## ATP5F1B – ATP synthase subunit beta in Felis catus

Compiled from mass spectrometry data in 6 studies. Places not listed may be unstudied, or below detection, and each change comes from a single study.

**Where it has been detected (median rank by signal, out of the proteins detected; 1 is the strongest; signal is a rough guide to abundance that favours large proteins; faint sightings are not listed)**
* renal cortex: #11 of 2600 (1 study)
* renal medulla: #14 of 2400 (1 study)
* brain: #13 of 1300 (1 study)
* oocytes: #24 of 3200 (1 study)
* skeletal muscle: #55 of 2100 (1 study)
* adipose tissue: #67 of 350 (1 study)
* connective tissue: #240 of 1800 (1 study)
* blood serum: #300 of 1600 (1 study)

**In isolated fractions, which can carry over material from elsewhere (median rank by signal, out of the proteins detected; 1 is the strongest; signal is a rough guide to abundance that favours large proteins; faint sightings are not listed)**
* kidney, amyloid fibril extract: #32 of 390 (1 study)